Rhodotorula toruloides Chitin synthase, glycosyltransferase family 2 protein (RHTO_00456) [M7Y0B9]

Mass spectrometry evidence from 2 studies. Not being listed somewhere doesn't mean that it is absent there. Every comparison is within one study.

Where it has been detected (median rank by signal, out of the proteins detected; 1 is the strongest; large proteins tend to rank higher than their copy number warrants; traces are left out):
• cultured cells  #1900 of 3000 (2 studies, 1900 to 2000)

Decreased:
• Rhodotorula toruloides cells grown on xylose in batch bioreactors | 120 h stationary phase vs 48 h exponential phase | 1.6x (n=3)
• Rhodotorula toruloides cells grown on xylose in batch bioreactors | 168 h late stationary phase vs 48 h exponential phase | 1.8x (n=3)